**Clostridioides difficile eutB (Ethanolamine ammonia-lyase large subunit)**

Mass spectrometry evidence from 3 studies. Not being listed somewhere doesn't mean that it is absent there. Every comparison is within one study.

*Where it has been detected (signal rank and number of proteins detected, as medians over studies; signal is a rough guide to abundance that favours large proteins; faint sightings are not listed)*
spores | rank 690 of 1100 (1 study)
cultured cells | rank 950 of 1600 (1 study)

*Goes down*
spores vs vegetative cells, in spores of Clostridioides difficile 630 vs vegetative cells of Clostridioides difficile 630 grown in culture: 14× (n=3)